sdhb – Succinate dehydrogenase [ubiquinone] iron-sulfur subunit, mitochondrial in Xenopus tropicalis

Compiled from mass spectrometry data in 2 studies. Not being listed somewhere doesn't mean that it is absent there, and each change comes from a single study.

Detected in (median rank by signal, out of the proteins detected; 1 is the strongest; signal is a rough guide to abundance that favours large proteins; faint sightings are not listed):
- embryo | #340 of 1900 (1 study)
- toe tip | #950 of 2300 (1 study)
- toe tip with claw | #1100 of 2100 (1 study)
- back skin | #1100 of 2100 (1 study)